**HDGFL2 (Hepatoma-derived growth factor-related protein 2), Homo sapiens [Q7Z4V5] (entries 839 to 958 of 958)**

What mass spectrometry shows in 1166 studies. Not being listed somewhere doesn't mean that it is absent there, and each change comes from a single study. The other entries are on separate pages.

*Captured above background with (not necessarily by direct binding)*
* VPS72 antibody IP vs GFP antibody IP, in native mononucleosome chromatin immunoprecipitates from human HEK293T cells: 10-fold (n=2)
* H3K9me3-targeted ProtA-Turbo vs IgG-targeted control, in streptavidin pull-downs after antibody-targeted ProtA-Turbo biotinylation in human MCF7 cells: quantified only in H3K9me3 targeted (n=3)
* IRF9-TurboID vs TurboID-GFP, both with IFN-α2 for 20 min, in streptavidin pull-downs of biotinylated proteins from human MRC-5/hTERT lung fibroblasts expressing TurboID fusions: quantified only in IRF9 20 min (n=3)
* IRF9-TurboID vs TurboID-GFP, both with IFN-α2 for 120 min, in streptavidin pull-downs of biotinylated proteins from human MRC-5/hTERT lung fibroblasts expressing TurboID fusions: quantified only in IRF9 120 min (n=3)
* LAMTOR1-GFP pull-down vs GFP alone, in USP32 wild-type cells, in GFP-Trap pull-downs from transfected human RPE-1 cells: 4.9-fold (n=3)
* NS5 BioID vs negative control, in BioID proximity-labelled proteins from human T-REx HEK293 cells: 3.1-fold (n=4)
* PARP1-GFP pull-down vs GFP alone, unirradiated, in anti-GFP pull-downs from human U2OS (FRT) cells expressing GFP-tagged proteins: 5.5-fold (n=4)
* PARP1-GFP pull-down vs GFP alone, both UV-C irradiated, in anti-GFP pull-downs from human U2OS (FRT) cells expressing GFP-tagged proteins: 4.6-fold (n=4)
* GFP-PARP2 pull-down vs GFP alone, both UV-C irradiated, in anti-GFP pull-downs from human U2OS (FRT) cells expressing GFP-tagged proteins: 2-fold (n=4)
* HA-RPB3 pull-down vs untagged control pull-down, in anti-HA pull-downs of the chromatin fraction from human U2OS SPT6-AID cells: 2.5-fold (n=3)
* TurboID-TAp53β pull-down vs TurboID alone, in streptavidin pull-downs from human U2OS Flp-In T-REx cells expressing TurboID fusions, induced with tetracycline for 24 h: quantified only in TAp53β (n=3)
* TurboID-Δ133p53α pull-down vs TurboID alone, in streptavidin pull-downs from human U2OS Flp-In T-REx cells expressing TurboID fusions, induced with tetracycline for 24 h: quantified only in Δ133p53α (n=3)
* TurboID-Δ40p53α pull-down vs TurboID alone, in streptavidin pull-downs from human U2OS Flp-In T-REx cells expressing TurboID fusions, induced with tetracycline for 24 h: quantified only in Δ40p53α (n=3)

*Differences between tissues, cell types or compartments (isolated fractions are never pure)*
* embryonal carcinoma cells vs foreskin fibroblasts, in Homo sapiens: 2.3-fold higher (n=3)
* late vs early endosomes, infected without amphotericin B, in Homo sapiens A549 cells: 1.5-fold lower (n=3)
* primary adipocytes vs stromal vascular fraction, in Homo sapiens: 7.9-fold lower (n=7)
* membrane/organelle fraction vs cytosol, resting cells, in Homo sapiens CD4+ T cells: 2-fold higher (n=3)
* nucleus vs cytoplasm in mock-infected cells, in Homo sapiens cultured cells: 3.2-fold higher (n=4)
* cultured fibroblasts vs cultured keratinocytes, in Homo sapiens: 3.9-fold higher (n=5)
* foreskin fibroblasts vs H9 embryonic stem cells, in Homo sapiens: 1.4-fold lower (n=3)
* foreskin fibroblasts vs HS980 embryonic stem cells, in Homo sapiens: 1.3-fold lower (n=3)
* nuclear fraction vs cytoplasmic fraction, in Homo sapiens HEK293F cells: 1.8-fold higher (n=4)
* microsomes vs cell lysate, in human HEK293T cells expressing cleavable epitope-tagged SEC61b: 2.2-fold lower (n=3)
* neurites vs somata, wild-type ZNF804A, in Homo sapiens iPSC-derived cortical neurons: 2-fold lower (n=5)
* KURAMOCHI vs OVSAHO cells, in Homo sapiens: 1.8-fold higher (n=6)
* KURAMOCHI vs CAOV3 cells, in Homo sapiens: 1.8-fold higher (n=6)
* CD44-negative GLAST-negative oligodendrocyte-like cells vs CD44-positive GLAST-positive astrocyte-like cells, in sorted cells of the IDH1-mutant astrocytoma-derived line LGG275 after growth factor withdrawal: 1.6-fold higher (n=3)
* MoVes vs small EVs, in extracellular vesicles from human MDA-MB-231 breast cancer cells: 11-fold lower (n=3)
* nucleus vs whole cell input, in human neural stem cells: 5.9-fold higher (n=4)
* nucleus vs cytosol, in human neural stem cells: 11-fold higher (n=4)
* RKO cells vs iPSCs, in Homo sapiens: 2.4-fold lower (n=3)
* SCC-25 cells vs HSC-6 cells, in Homo sapiens: 1.7-fold lower (n=3)

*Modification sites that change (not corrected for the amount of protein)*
* K560 acetylation (Q7Z4V5): MS-275 (3 µM, 24 h) vs untreated, in human HAP1 cells: 1.5-fold higher (n=3)
* K560 acetylation (Q7Z4V5): HDAC3 knockout with catalytically inactive HDAC3 vs wild type, in human HAP1 cells: 1.4-fold higher (n=3)
* S137 phosphorylation (Q7Z4V5): 10 µM L41 (72 h) vs untreated, in human U251 glioblastoma cells: 1.6-fold higher (n=4)
* S149 phosphorylation (Q7Z4V5): cisplatin for 24 h vs untreated, V5-CT45 cells, in human OVCAR5 ovarian cancer cells: 3-fold higher (n=4)
* S149 phosphorylation (Q7Z4V5): 4 days vs 0 min of differentiation, in human pluripotent stem cells differentiating into cerebral organoids: 1.5-fold higher (n=4)
* S200 phosphorylation (Q7Z4V5): orthochromatic stage vs polychromatophilic stage, in FACS-sorted erythroid cells from in vitro differentiation of human CD34+ hematopoietic stem and progenitor cells: 3.1-fold higher (n=4)
* S230 phosphorylation (Q7Z4V5): CT45 siRNA vs control siRNA, carboplatin, in human 59M ovarian cancer cells: 19-fold lower (n=4)
* S230 phosphorylation (Q7Z4V5): 10 µM L41 (72 h) vs untreated, in human U251 glioblastoma cells: 1.6-fold higher (n=4)
* S232 phosphorylation (Q7Z4V5): 8 days vs 0 min of differentiation, in human pluripotent stem cells differentiating into cerebral organoids: 1.7-fold lower (n=4)
* S232 and/or S234 phosphorylation (Q7Z4V5): CT45 siRNA vs control siRNA, carboplatin, in human 59M ovarian cancer cells: 14-fold lower (n=4)
* S234 phosphorylation (Q7Z4V5): 8 days vs 0 min of differentiation, in human pluripotent stem cells differentiating into cerebral organoids: 1.8-fold higher (n=4)
* S240 phosphorylation (Q7Z4V5): CT45 siRNA vs control siRNA, untreated, in human 59M ovarian cancer cells: 2.1-fold lower (n=4)
* S240 phosphorylation (Q7Z4V5): 18 nM carfilzomib (24 h) vs DMSO, in human MM.1S multiple myeloma cells: 23-fold higher (n=3)
* S240 phosphorylation (Q7Z4V5): z-VAD-FMK added to carfilzomib vs carfilzomib alone, in human MM.1S multiple myeloma cells: 5.9-fold lower (n=3)
* S240 phosphorylation (Q7Z4V5): cisplatin for 24 h vs untreated, V5 control cells, in human OVCAR5 ovarian cancer cells: 1.6-fold higher (n=4)
* S240 phosphorylation (Q7Z4V5): 4 days vs 0 min of differentiation, in human pluripotent stem cells differentiating into cerebral organoids: 2-fold higher (n=4)
* S366 phosphorylation (Q7Z4V5): okadaic acid vs untreated, in human retinal pigment epithelial cells: 1.4-fold lower (n=3)
* S366 and/or S369 and/or S370 phosphorylation (Q7Z4V5): differentiated adipocytes (solvent) vs preadipocytes, in differentiated human SGBS adipocytes at day 12 vs human SGBS preadipocytes: 27-fold lower (n=4)
* S366 and/or S370 phosphorylation (Q7Z4V5): DYRK1B-SFB overexpression (doxycycline, 36 h) vs DYRK1B control line, in human RPE1 epithelial cells: 1.6-fold higher (n=2)
* S369 phosphorylation (Q7Z4V5): HBSS starvation (1 h) vs fed DMEM, in human A549 cells: 2.3-fold lower (n=6)
* S369 phosphorylation (Q7Z4V5): z-VAD-FMK added to carfilzomib vs carfilzomib alone, in human MM.1S multiple myeloma cells: 2.4-fold lower (n=3)
* S369 phosphorylation (Q7Z4V5): cisplatin for 24 h vs untreated, V5-CT45 cells, in human OVCAR5 ovarian cancer cells: 3.1-fold higher (n=4)
* S369 phosphorylation (Q7Z4V5): MRTX1257 (24 h) vs DMSO, in human SW837 colorectal cancer cells: 1.5-fold higher (n=4)
* S369 phosphorylation (Q7Z4V5): ETC-159 (56 h) vs vehicle, in orthotopic xenograft tumours of human HPAF-II pancreatic cancer cells in NSG mice: 1.6-fold lower (n=5)
* S369 and/or S370 phosphorylation (Q7Z4V5): okadaic acid vs untreated, in human retinal pigment epithelial cells: 1.4-fold lower (n=3)
* S370 phosphorylation (Q7Z4V5): MRTX1257 (24 h) vs DMSO, in human MIA PaCa-2 pancreatic cancer cells: 1.9-fold higher (n=4)
* S370 phosphorylation (Q7Z4V5): z-VAD-FMK added to carfilzomib vs carfilzomib alone, in human MM.1S multiple myeloma cells: 2.4-fold lower (n=3)
* S370 phosphorylation (Q7Z4V5): cisplatin for 24 h vs untreated, V5-CT45 cells, in human OVCAR5 ovarian cancer cells: 4.3-fold higher (n=4)
* S370 phosphorylation (Q7Z4V5): MRTX1257 (72 h) vs DMSO, in human SW837 colorectal cancer cells: 5.2-fold higher (n=4)
* S370 phosphorylation (Q7Z4V5): ETC-159 (56 h) vs vehicle, in orthotopic xenograft tumours of human HPAF-II pancreatic cancer cells in NSG mice: 1.7-fold lower (n=5)
* S397 phosphorylation (Q7Z4V5): 18 nM carfilzomib (24 h) vs DMSO, in human MM.1S multiple myeloma cells: 11-fold higher (n=3)
* S420 phosphorylation (Q7Z4V5): MRTX1257 (24 h) vs DMSO, in human MIA PaCa-2 pancreatic cancer cells: 1.3-fold lower (n=4)
* S454 phosphorylation (Q7Z4V5): HBSS starvation (1 h) vs fed DMEM, in human A549 cells: 3.2-fold lower (n=6)
* S454 phosphorylation (Q7Z4V5): rapamycin (1 h) vs untreated in DMEM, in human A549 cells: 4.4-fold lower (n=6)
* S454 phosphorylation (Q7Z4V5): 30 min anti-IgM stimulation vs unstimulated, both with DMSO solvent, in human BL-2 Burkitt lymphoma cells: 1.4-fold higher (n=2)
* S454 phosphorylation (Q7Z4V5): 10% serum (10 min) vs untreated, in human cardiac myocytes (HCM) in culture: 2.6-fold higher (n=4)
* S454 phosphorylation (Q7Z4V5): Prostetin (250 nM, 1 h) vs DMSO, both stimulated with bFGF, in human D425 medulloblastoma cells: 1.3-fold higher (n=3)
* S454 phosphorylation (Q7Z4V5): 10% serum (10 min) vs untreated, in human DLD-1 cells: 2.6-fold higher (n=4)
* S454 phosphorylation (Q7Z4V5): MRTX1257 (24 h) vs DMSO, in human NCI-H358 lung cancer cells: 2-fold lower (n=4)
* S454 phosphorylation (Q7Z4V5): 10% serum (10 min) vs untreated, in human HaCaT cells: 5.1-fold higher (n=4)
* S454 phosphorylation (Q7Z4V5): monkeypox virus infection (12 h) vs mock, in human foreskin fibroblast HFF-1 cells: 2.3-fold higher (n=5)
* S454 phosphorylation (Q7Z4V5): cardiac progenitor cell EVs (30 min) vs PBS, in human HMEC-1 microvascular endothelial cells: 1.9-fold higher (n=3)
* S454 phosphorylation (Q7Z4V5): calcium ionophore-derived EVs (30 min) vs PBS, in human HMEC-1 microvascular endothelial cells: 1.7-fold higher (n=3)
* S454 phosphorylation (Q7Z4V5): activation for 15 min vs unstimulated, in human Jurkat T cells: 5.7-fold higher (n=3)
* S454 phosphorylation (Q7Z4V5): activation for 6 h vs unstimulated, in human Jurkat T cells: 8.4-fold higher (n=3)
* S454 phosphorylation (Q7Z4V5): activation for 18 h vs unstimulated, in human Jurkat T cells: 5.5-fold higher (n=3)
* S454 phosphorylation (Q7Z4V5): FGF4 (1 h) vs untreated, in human MCF-7 breast cancer cells: 4.6-fold higher (n=3)
* S454 phosphorylation (Q7Z4V5): 10% serum (10 min) vs untreated, in human MIA PaCa-2 cells: 1.9-fold higher (n=4)
* S454 phosphorylation (Q7Z4V5): 10% serum (10 min) vs untreated, in human ML-1 cells: 1.6-fold higher (n=4)
* S454 phosphorylation (Q7Z4V5): lapatinib (2 h) vs DMSO, in human OE19 oesophageal adenocarcinoma cells: 5.8-fold lower (n=3)
* S454 phosphorylation (Q7Z4V5): lapatinib (24 h) vs DMSO, in human OE19 oesophageal adenocarcinoma cells: 2.1-fold lower (n=3)
* S454 phosphorylation (Q7Z4V5): vvDD-IL2 vaccinia virus infection vs mock, in human PANC-1 pancreatic carcinoma cells: 1.5-fold higher (n=4)
* S454 phosphorylation (Q7Z4V5): USP7 inhibitor (2 h) vs untreated, in human retinal pigment epithelial cells: 1.4-fold higher (n=3)
* S454 phosphorylation (Q7Z4V5): USP7 inhibitor (4 h) vs untreated, in human retinal pigment epithelial cells: 1.4-fold higher (n=2)
* S454 phosphorylation (Q7Z4V5): okadaic acid vs untreated, in human retinal pigment epithelial cells: 1.5-fold higher (n=3)
* S454 phosphorylation (Q7Z4V5): BDNF for 45 min vs unstimulated, in human SH-SY5Y neuroblastoma cells stably expressing TrkB: 2.1-fold higher (n=3)
* S454 phosphorylation (Q7Z4V5): LB-100 (4 µM, 12 h) vs untreated, in human SW-480 colorectal adenocarcinoma cells: 2.7-fold higher (n=4)
* S454 phosphorylation (Q7Z4V5): hypoxia and glucose deprivation vs normoxia and glucose-replete, in human T24 bladder cancer cells: 7.5-fold lower (n=3)
* S490 phosphorylation (Q7Z4V5): calcium ionophore-derived EVs (30 min) vs PBS, in human HMEC-1 microvascular endothelial cells: 1.6-fold higher (n=3)
* S490 phosphorylation (Q7Z4V5): 8 days vs 0 min of differentiation, in human pluripotent stem cells differentiating into cerebral organoids: 1.5-fold lower (n=4)
* S608 phosphorylation (Q7Z4V5): 8 days vs 0 min of differentiation, in human pluripotent stem cells differentiating into cerebral organoids: 1.5-fold higher (n=4)
* S625 phosphorylation (Q7Z4V5): CT45 siRNA vs control siRNA, untreated, in human 59M ovarian cancer cells: 2.4-fold lower (n=4)
* S625 phosphorylation (Q7Z4V5): differentiated adipocytes (solvent) vs preadipocytes, in differentiated human SGBS adipocytes at day 12 vs human SGBS preadipocytes: 6-fold lower (n=4)
* S625 phosphorylation (Q7Z4V5): 8 days vs 0 min of differentiation, in human pluripotent stem cells differentiating into cerebral organoids: 1.7-fold higher (n=4)
* S633 phosphorylation (Q7Z4V5): hypoxia and glucose deprivation vs normoxia and glucose-replete, in human 5637 bladder cancer cells: 2.1-fold higher (n=3)
* S633 phosphorylation (Q7Z4V5): CT45 siRNA vs control siRNA, carboplatin, in human 59M ovarian cancer cells: 2.2-fold higher (n=4)
* S633 phosphorylation (Q7Z4V5): MRTX1257 (24 h) vs DMSO, in human NCI-H358 lung cancer cells: 1.5-fold higher (n=4)
* S633 phosphorylation (Q7Z4V5): 10% serum (10 min) vs untreated, in human HepG2 cells: 3.8-fold lower (n=4)
* S633 phosphorylation (Q7Z4V5): monkeypox virus infection (24 h) vs mock, in human foreskin fibroblast HFF-1 cells: 1.5-fold higher (n=5)
* S633 phosphorylation (Q7Z4V5): activation for 6 h vs unstimulated, in human Jurkat T cells: 3.4-fold higher (n=3)
* S633 phosphorylation (Q7Z4V5): differentiated adipocytes (solvent) vs preadipocytes, in differentiated human SGBS adipocytes at day 12 vs human SGBS preadipocytes: 1.7-fold lower (n=4)
* S633 phosphorylation (Q7Z4V5): 10 µM L41 (72 h) vs untreated, in human U251 glioblastoma cells: 2-fold lower (n=4)
* S634 phosphorylation (Q7Z4V5): CT45 siRNA vs control siRNA, carboplatin, in human 59M ovarian cancer cells: quantified only in siCT45 carboplatin (n=4)
* S634 phosphorylation (Q7Z4V5): monkeypox virus infection (24 h) vs mock, in human foreskin fibroblast HFF-1 cells: 1.9-fold higher (n=5)
* S634 phosphorylation (Q7Z4V5): 10 µM L41 (72 h) vs untreated, in human U251 glioblastoma cells: 1.8-fold lower (n=4)
* S640 phosphorylation (Q7Z4V5): copanlisib plus subasumstat (24 h) vs vehicle control (24 h), in human pancreatic ductal adenocarcinoma cells: 1.7-fold lower (n=3)
* S652 phosphorylation (Q7Z4V5): activation for 6 h vs unstimulated, in human Jurkat T cells: 2-fold lower (n=3)
* S652 phosphorylation (Q7Z4V5): activation for 18 h vs unstimulated, in human Jurkat T cells: 1.6-fold lower (n=3)
* S664 phosphorylation (Q7Z4V5): monkeypox virus infection (24 h) vs mock, in human foreskin fibroblast HFF-1 cells: 1.9-fold higher (n=5)
* S664 phosphorylation (Q7Z4V5): activation for 6 h vs unstimulated, in human Jurkat T cells: 1.5-fold higher (n=3)
* S664 phosphorylation (Q7Z4V5): SCF (30 min) vs untreated, in human skin-derived mast cells cultured from skin: 2.2-fold higher (n=3)
* S664 phosphorylation (Q7Z4V5): SCF (30 min) vs untreated, in human skin-derived mast cells cultured from foreskin tissue: 2.2-fold higher (n=3)
* S671 phosphorylation (Q7Z4V5): vvDD-IL2 vaccinia virus infection vs mock, in human PANC-1 pancreatic carcinoma cells: 1.4-fold higher (n=4)
* S671 phosphorylation (Q7Z4V5): SCF (8 min) vs untreated, in human skin-derived mast cells cultured from skin: 1.7-fold lower (n=3)
* S671 phosphorylation (Q7Z4V5): SCF (30 min) vs untreated, in human skin-derived mast cells cultured from skin: 2.4-fold lower (n=3)
* S671 phosphorylation (Q7Z4V5): SCF (8 min) vs untreated, in human skin-derived mast cells cultured from foreskin tissue: 1.7-fold lower (n=3)
* S671 phosphorylation (Q7Z4V5): SCF (30 min) vs untreated, in human skin-derived mast cells cultured from foreskin tissue: 2.4-fold lower (n=3)
* T159 phosphorylation (Q7Z4V5): 30 min anti-IgM stimulation vs unstimulated, both with DMSO solvent, in human BL-2 Burkitt lymphoma cells: 3.1-fold lower (n=2)